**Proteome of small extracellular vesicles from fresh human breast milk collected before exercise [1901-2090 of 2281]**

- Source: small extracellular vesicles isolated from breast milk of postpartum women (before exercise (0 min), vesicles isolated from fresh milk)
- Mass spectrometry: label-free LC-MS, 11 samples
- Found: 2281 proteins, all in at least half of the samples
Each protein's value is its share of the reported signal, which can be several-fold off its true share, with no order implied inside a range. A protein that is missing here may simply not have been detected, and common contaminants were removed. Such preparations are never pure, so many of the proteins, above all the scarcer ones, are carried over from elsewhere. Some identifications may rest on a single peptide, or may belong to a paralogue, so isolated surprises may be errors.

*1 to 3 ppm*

| gene | accession | protein | usual location |
| --- | --- | --- | --- |
| AAK1 | Q2M2I8 | AP2-associated protein kinase 1 | cell membrane and membrane |
| ABCF1 | Q8NE71 | ATP-binding cassette sub-family F member 1 | cytoplasm and nucleus |
| ACP5 | P13686 | Tartrate-resistant acid phosphatase type 5 | lysosome |
| ADAM15 | Q13444 | Disintegrin and metalloproteinase domain-containing protein 15 | endomembrane system and cell junction |
| ADAMTS3 | O15072 | A disintegrin and metalloproteinase with thrombospondin motifs 3 | secreted and extracellular space |
| ADAMTSL3 | P82987 | ADAMTS-like protein 3 | secreted and extracellular space |
| ADGRG1 | Q9Y653 | Adhesion G-protein coupled receptor G1 | cell membrane and secreted |
| AHSA1 | O95433 | Activator of 90 kDa heat shock protein ATPase homolog 1 | cytoplasm and cytosol |
| AK5 | Q9Y6K8 | Adenylate kinase isoenzyme 5 | cytoplasm |
| AKT1 | P31749 | RAC-alpha serine/threonine-protein kinase | cytoplasm and nucleus |
| ANG | P03950 | Angiogenin | secreted and nucleus |
| APOC3 | P02656 | Apolipoprotein C-III | secreted |
| ARHGDIB | P52566 | Rho GDP-dissociation inhibitor 2 | cytoplasm and cytosol |
| ARL8A | Q96BM9 | ADP-ribosylation factor-like protein 8A | late endosome membrane and lysosome |
| ASPSCR1 | Q9BZE9 | Tether containing UBX domain for GLUT4 | endomembrane system and endoplasmic reticulum |
| ATP5F1A | P25705 | ATP synthase F(1) complex subunit alpha, mitochondrial | mitochondrion and cell membrane |
| ATP6AP1 | Q15904 | V-type proton ATPase subunit S1 | endoplasmic reticulum and cytoplasmic vesicle |
| ATP6V1D | Q9Y5K8 | V-type proton ATPase subunit D | membrane and cytoplasmic vesicle |
| B3GAT3 | O94766 | Galactosylgalactosylxylosylprotein 3-beta-glucuronosyltransferase 3 | Golgi |
| BAG6 | P46379 | Large proline-rich protein BAG6 | cytoplasm and cytosol |
| BOLA2 | Q9H3K6 | BolA-like protein 2 | cytoplasm and nucleus |
| C1orf21 | Q9H246 | Uncharacterized protein C1orf21 |  |
| C1orf210 | Q8IVY1 | Type III endosome membrane protein TEMP | membrane and early endosome |
| CA13 | Q8N1Q1 | Carbonic anhydrase 13 |  |
| CACYBP | Q9HB71 | Calcyclin-binding protein | nucleus and cytoplasm |
| CAMK2A | Q9UQM7 | Calcium/calmodulin-dependent protein kinase type II subunit alpha | synapse and postsynaptic density |
| CASK | O14936 | Peripheral plasma membrane protein CASK | nucleus and cytoplasm |
| CASP1 | P29466 | Caspase-1 | cytoplasm and cell membrane |
| CBS | P35520 | Cystathionine beta-synthase | cytoplasm and nucleus |
| CDK16 | Q00536 | Cyclin-dependent kinase 16 | cytoplasm and cytoplasmic vesicle |
| CDK5RAP3 | Q96JB5 | CDK5 regulatory subunit-associated protein 3 | endoplasmic reticulum and cytoplasm |
| CLIC2 | O15247 | Chloride intracellular channel protein 2 | cytoplasm and membrane |
| CNNM3 | Q8NE01 | Metal transporter CNNM3 | cell membrane |
| COPS6 | Q7L5N1 | COP9 signalosome complex subunit 6 | nucleus and cytoplasm |
| CSNK1G2 | P78368 | Casein kinase I isoform gamma-2 | cytoplasm and cell cortex |
| CUL5 | Q93034 | Cullin-5 | nucleus |
| CXADR | P78310 | Coxsackievirus and adenovirus receptor | cell membrane and basolateral cell membrane |
| CYB561D2 | O14569 | Transmembrane reductase CYB561D2 | endoplasmic reticulum and cytoplasmic vesicle membrane |
| DHRS7B | Q6IAN0 | Dehydrogenase/reductase SDR family member 7B | endoplasmic reticulum |
| DNAJB11 | Q9UBS4 | DnaJ homolog subfamily B member 11 | endoplasmic reticulum |
| DNPEP | Q9ULA0 | Aspartyl aminopeptidase | cytoplasm |
| DOCK8 | Q8NF50 | Dedicator of cytokinesis protein 8 | cytoplasm and cell membrane |
| EGF | P01133 | Pro-epidermal growth factor | membrane |
| EIF5B | O60841 | Eukaryotic translation initiation factor 5B | cytoplasm |
| ENDOD1 | O94919 | Endonuclease domain-containing 1 protein | secreted |
| ENTREP1 | Q15884 | Endosomal transmembrane epsin interactor 1 | early endosome membrane and late endosome membrane |
| F5 | P12259 | Coagulation factor V | secreted |
| FAM114A1 | Q8IWE2 | Protein NOXP20 | cytoplasm |
| FAM234B | A2RU67 | Protein FAM234B | membrane and Golgi |
| FAM3C | Q92520 | Protein FAM3C | secreted and cytoplasmic vesicle |
| FCHO2 | Q0JRZ9 | F-BAR domain only protein 2 | membrane and clathrin-coated pit |
| FOXRED2 | Q8IWF2 | FAD-dependent oxidoreductase domain-containing protein 2 | endoplasmic reticulum |
| FTL | P02792 | Ferritin light chain | cytoplasmic vesicle and autophagosome |
| GAPVD1 | Q14C86 | GTPase-activating protein and VPS9 domain-containing protein 1 | membrane and endosome |
| GCNT3 | O95395 | Beta-1,3-galactosyl-O-glycosyl-glycoprotein beta-1,6-N-acetylglucosaminyltransferase 3 | Golgi |
| GLB1 | P16278 | Beta-galactosidase | lysosome and cytoplasm |
| GORASP2 | Q9H8Y8 | Golgi reassembly-stacking protein 2 | Golgi and endoplasmic reticulum |
| GPR108 | Q9NPR9 | Protein GPR108 | Golgi |
| GPRC5A | Q8NFJ5 | Retinoic acid-induced protein 3 | cell membrane and cytoplasmic vesicle membrane |
| GSK3A | P49840 | Glycogen synthase kinase-3 alpha |  |
| HDAC6 | Q9UBN7 | Protein deacetylase HDAC6 | cytoplasm and cytoskeleton |
| HMOX2 | P30519 | Heme oxygenase 2 | microsome membrane and endoplasmic reticulum |
| HNRNPA1 | P09651 | Heterogeneous nuclear ribonucleoprotein A1 | nucleus and cytoplasm |
| HNRNPA2B1 | P22626 | Heterogeneous nuclear ribonucleoproteins A2/B1 | nucleus and nucleoplasm |
| HPN | P05981 | Serine protease hepsin | cell membrane and apical cell membrane |
| HRG | P04196 | Histidine-rich glycoprotein | secreted |
| HS1BP3 | Q53T59 | HCLS1-binding protein 3 |  |
| IGHV4-28 | A0A0C4DH34 | Immunoglobulin heavy variable 4-28 | secreted and cell membrane |
| IGKV3D-20 | A0A0C4DH25 | Immunoglobulin kappa variable 3D-20 | secreted and cell membrane |
| IGSF3 | O75054 | Immunoglobulin superfamily member 3 | membrane |
| IRGQ | Q8WZA9 | Immunity-related GTPase family Q protein | lysosome and cytoplasmic vesicle |
| ITGAV | P06756 | Integrin alpha-V | cell membrane and cell junction |
| ITPA | Q9BY32 | Inosine triphosphate pyrophosphatase | cytoplasm |
| KLC1 | Q07866 | Kinesin light chain 1 | cell projection and growth cone |
| KLC4 | Q9NSK0 | Kinesin light chain 4 | cytoplasm and cytoskeleton |
| KLK10 | O43240 | Kallikrein-10 | secreted |
| KRIT1 | O00522 | Krev interaction trapped protein 1 | cytoplasm and cytoskeleton |
| KYAT1 | Q16773 | Kynurenine--oxoglutarate transaminase 1 | cytoplasm and cytosol |
| LAMA5 | O15230 | Laminin subunit alpha-5 | secreted and extracellular space |
| LAMP2 | P13473 | Lysosome-associated membrane glycoprotein 2 | lysosome and endosome membrane |
| LAMTOR3 | Q9UHA4 | Ragulator complex protein LAMTOR3 | late endosome membrane |
| LARP1 | Q6PKG0 | La-related protein 1 | cytoplasm and cytoplasmic granule |
| LCMT1 | Q9UIC8 | Leucine carboxyl methyltransferase 1 |  |
| LGALS9B | Q3B8N2 | Galectin-9B |  |
| LIPE | Q05469 | Hormone-sensitive lipase | cell membrane and membrane |
| LMF2 | Q9BU23 | Lipase maturation factor 2 | endoplasmic reticulum |
| LPGAT1 | Q92604 | Acyl-CoA:lysophosphatidylglycerol acyltransferase 1 | endoplasmic reticulum |
| LPIN1 | Q14693 | Phosphatidate phosphatase LPIN1 | cytoplasm and cytosol |
| LRSAM1 | Q6UWE0 | E3 ubiquitin-protein ligase LRSAM1 | cytoplasm |
| MAGIX | Q9H6Y5 | PDZ domain-containing protein MAGIX |  |
| MAGT1 | Q9H0U3 | Dolichyl-diphosphooligosaccharide--protein glycosyltransferase subunit MAGT1 | cell membrane and endoplasmic reticulum |
| MAP2K4 | P45985 | Dual specificity mitogen-activated protein kinase kinase 4 | cytoplasm and nucleus |
| MAPK9 | P45984 | Mitogen-activated protein kinase 9 | cytoplasm and nucleus |
| MAPRE1 | Q15691 | Microtubule-associated protein RP/EB family member 1 | cytoplasm and cytoskeleton |
| MARK2 | Q7KZI7 | Serine/threonine-protein kinase MARK2 | cell membrane and cytoplasm |
| MARS1 | P56192 | Methionine--tRNA ligase, cytoplasmic | cytoplasm and cytosol |
| MBLAC2 | Q68D91 | Acyl-coenzyme A thioesterase MBLAC2 | endoplasmic reticulum and cell membrane |
| MDK | P21741 | Midkine | secreted |
| MEAK7 | Q6P9B6 | MTOR-associated protein MEAK7 | membrane and cytoplasm |
| METRNL | Q641Q3 | Meteorin-like protein | secreted |
| MRPS22 | P82650 | Small ribosomal subunit protein mS22 | mitochondrion |
| MTDH | Q86UE4 | Protein LYRIC | endoplasmic reticulum and nucleus |
| NACA | E9PAV3 | Nascent polypeptide-associated complex subunit alpha, muscle-specific form | cytoplasm and nucleus |
| NAE1 | Q13564 | NEDD8-activating enzyme E1 regulatory subunit | cell membrane |
| NAP1L1 | P55209 | Nucleosome assembly protein 1-like 1 | nucleus and melanosome |
| NCLN | Q969V3 | BOS complex subunit NCLN | endoplasmic reticulum |
| NISCH | Q9Y2I1 | Nischarin | cell membrane and cytoplasm |
| NUDT9 | Q9BW91 | ADP-ribose pyrophosphatase, mitochondrial | mitochondrion |
| NUMB | P49757 | Protein numb homolog | cell membrane and endosome membrane |
| OSBPL10 | Q9BXB5 | Oxysterol-binding protein-related protein 10 | cytoplasm and cytoskeleton |
| P2RY2 | P41231 | P2Y purinoceptor 2 | cell membrane |
| PCDHB15 | Q9Y5E8 | Protocadherin beta-15 | cell membrane |
| PDPK1 | O15530 | 3-phosphoinositide-dependent protein kinase 1 | cytoplasm and nucleus |
| PIEZO1 | Q92508 | Piezo-type mechanosensitive ion channel component 1 | endoplasmic reticulum and cell membrane |
| PLBD1 | Q6P4A8 | Phospholipase B-like 1 | lysosome |
| PLEKHF1 | Q96S99 | Pleckstrin homology domain-containing family F member 1 | nucleus and cytoplasm |
| PLIN4 | Q96Q06 | Perilipin-4 | cell membrane and cytoplasm |
| PLOD3 | O60568 | Multifunctional procollagen lysine hydroxylase and glycosyltransferase LH3 | rough endoplasmic reticulum and endoplasmic reticulum |
| PLXNA4 | Q9HCM2 | Plexin-A4 | cell membrane |
| PODXL2 | Q9NZ53 | Podocalyxin-like protein 2 | membrane |
| POGLUT1 | Q8NBL1 | Protein O-glucosyltransferase 1 | endoplasmic reticulum |
| PON1 | P27169 | Serum paraoxonase/arylesterase 1 | secreted and extracellular space |
| PPME1 | Q9Y570 | Protein phosphatase methylesterase 1 |  |
| PPP1R16A | Q96I34 | Protein phosphatase 1 regulatory subunit 16A | cell membrane |
| PPP1R18 | Q6NYC8 | Phostensin | cytoplasm and cytoskeleton |
| PPP1R2 | P41236 | Protein phosphatase inhibitor 2 |  |
| PPP2CB | P62714 | Serine/threonine-protein phosphatase 2A catalytic subunit beta isoform | cytoplasm and nucleus |
| PPP2R5E | Q16537 | Serine/threonine-protein phosphatase 2A 56 kDa regulatory subunit epsilon isoform | cytoplasm |
| PPP6C | O00743 | Serine/threonine-protein phosphatase 6 catalytic subunit | mitochondrion and cytoplasm |
| PRKAB1 | Q9Y478 | 5'-AMP-activated protein kinase subunit beta-1 |  |
| PRKACB | P22694 | cAMP-dependent protein kinase catalytic subunit beta | cytoplasm and cell membrane |
| PSMB5 | P28074 | Proteasome subunit beta type-5 | cytoplasm and nucleus |
| PSMB9 | P28065 | Proteasome subunit beta type-9 | cytoplasm and nucleus |
| PTEN | P60484 | Phosphatidylinositol 3,4,5-trisphosphate 3-phosphatase and dual-specificity protein phosphatase PTEN | cytoplasm and nucleus |
| PTK6 | Q13882 | Protein-tyrosine kinase 6 | cytoplasm and nucleus |
| RAB3GAP2 | Q9H2M9 | Rab3 GTPase-activating protein non-catalytic subunit | cytoplasm and endoplasmic reticulum |
| RAB4B | P61018 | Ras-related protein Rab-4B | cell membrane and early endosome membrane |
| RABGGTA | Q92696 | Geranylgeranyl transferase type-2 subunit alpha |  |
| RCN1 | Q15293 | Reticulocalbin-1 | endoplasmic reticulum |
| RETSAT | Q6NUM9 | All-trans-retinol 13,14-reductase | endoplasmic reticulum |
| REXO2 | Q9Y3B8 | Oligoribonuclease, mitochondrial | mitochondrion and cytoplasm |
| RO60 | P10155 | RNA-binding protein RO60 | cytoplasm |
| RRAGA | Q7L523 | Ras-related GTP-binding protein A | cytoplasm and nucleus |
| SCRIB | Q14160 | Protein scribble homolog | cell membrane and cell junction |
| SEC14L2 | O76054 | SEC14-like protein 2 | cytoplasm and nucleus |
| SEMA3C | Q99985 | Semaphorin-3C | secreted |
| SEPHS2 | Q99611 | Selenide, water dikinase 2 |  |
| SERINC3 | Q13530 | Serine incorporator 3 | cell membrane and Golgi |
| SLC1A2 | P43004 | Excitatory amino acid transporter 2 | cell membrane |
| SLC35A2 | P78381 | UDP-galactose translocator | endoplasmic reticulum and Golgi |
| SLC5A6 | Q9Y289 | Sodium-dependent multivitamin transporter | cell membrane and apical cell membrane |
| SMURF1 | Q9HCE7 | E3 ubiquitin-protein ligase SMURF1 | cytoplasm and cell membrane |
| SOD3 | P08294 | Extracellular superoxide dismutase [Cu-Zn] | secreted and extracellular space |
| SRGAP1 | Q7Z6B7 | SLIT-ROBO Rho GTPase-activating protein 1 |  |
| SRPX | P78539 | Sushi repeat-containing protein SRPX | cell surface |
| ST6GALNAC6 | Q969X2 | Alpha-N-acetylgalactosaminide alpha-2,6-sialyltransferase 6 | Golgi |
| STAP2 | Q9UGK3 | Signal-transducing adaptor protein 2 | cytoplasm |
| STEAP3 | Q658P3 | Metalloreductase STEAP3 | endosome membrane |
| SYAP1 | Q96A49 | Synapse-associated protein 1 | cytoplasm and perinuclear region |
| TAB1 | Q15750 | TGF-beta-activated kinase 1 and MAP3K7-binding protein 1 | cytoplasm and cytosol |
| TAGLN | Q01995 | Transgelin | cytoplasm |
| TATDN1 | Q6P1N9 | Deoxyribonuclease TATDN1 | nucleus |
| TAX1BP3 | O14907 | Tax1-binding protein 3 | cytoplasm and nucleus |
| TBC1D8 | O95759 | TBC1 domain family member 8 |  |
| TIAL1 | Q01085 | Nucleolysin TIAR | nucleus and cytoplasm |
| TLR4 | O00206 | Toll-like receptor 4 | cell membrane and early endosome |
| TM7SF2 | O76062 | Delta(14)-sterol reductase TM7SF2 | microsome membrane and endoplasmic reticulum |
| TMCO1 | Q9UM00 | Calcium load-activated calcium channel | endoplasmic reticulum and Golgi |
| TMED4 | Q7Z7H5 | Transmembrane emp24 domain-containing protein 4 | endoplasmic reticulum |
| TMEM109 | Q9BVC6 | Voltage-gated monoatomic cation channel TMEM109 | nucleus and endoplasmic reticulum |
| TMEM125 | Q96AQ2 | Transmembrane protein 125 | membrane |
| TMEM205 | Q6UW68 | Transmembrane protein 205 | membrane |
| TMEM87A | Q8NBN3 | Transmembrane protein 87A | cell membrane and Golgi |
| TRAPPC3 | O43617 | Trafficking protein particle complex subunit 3 | Golgi and endoplasmic reticulum |
| TRIM47 | Q96LD4 | E3 ubiquitin-protein ligase TRIM47 | cytoplasm and nucleus |
| TTC1 | Q99614 | Tetratricopeptide repeat protein 1 |  |
| TYMP | P19971 | Thymidine phosphorylase |  |
| UAP1L1 | Q3KQV9 | UDP-N-acetylhexosamine pyrophosphorylase-like protein 1 |  |
| UBA52 | P62987 | Ubiquitin-ribosomal protein eL40 fusion protein | cytoplasm and nucleus |
| UBA7 | P41226 | Ubiquitin-like modifier-activating enzyme 7 | cytoplasm and nucleus |
| UBQLN4 | Q9NRR5 | Ubiquilin-4 | nucleus and cytoplasm |
| VPS37A | Q8NEZ2 | Vacuolar protein sorting-associated protein 37A | late endosome membrane and nucleus |
| WDR13 | Q9H1Z4 | WD repeat-containing protein 13 | nucleus |
| WWP2 | O00308 | NEDD4-like E3 ubiquitin-protein ligase WWP2 | nucleus |
| ZC3H15 | Q8WU90 | Zinc finger CCCH domain-containing protein 15 | cytoplasm and nucleus |
| ZFAND2B | Q8WV99 | AN1-type zinc finger protein 2B | endoplasmic reticulum |
| ZFYVE19 | Q96K21 | Abscission/NoCut checkpoint regulator | cytoplasm and cytoskeleton |

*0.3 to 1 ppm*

| symbol | protein id | name | usual location |
| --- | --- | --- | --- |
| CHN2 | P52757 | Beta-chimaerin | membrane |
| GTPBP1 | O00178 | GTP-binding protein 1 | cytoplasm |
| TMX1 | Q9H3N1 | Thioredoxin-related transmembrane protein 1 | endoplasmic reticulum and mitochondrion |